## Nprl2 NPR2-like, GATOR1 complex subunit in Rattus norvegicus

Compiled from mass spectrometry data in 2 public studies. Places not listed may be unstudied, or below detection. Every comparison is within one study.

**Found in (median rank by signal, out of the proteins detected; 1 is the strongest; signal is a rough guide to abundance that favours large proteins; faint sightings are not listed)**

spinal cord — no. 2500 of 7100 (1 study)
INS-1E cells — no. 5200 of 10000 (1 study)

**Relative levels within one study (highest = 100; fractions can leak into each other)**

fractions of INS-1E cells: nucleus 100, cytoplasm 41, whole 33, membranes 27

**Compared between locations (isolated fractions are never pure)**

Rattus norvegicus INS-1E cells | nucleus vs total lysate | 2.8x higher (n=3)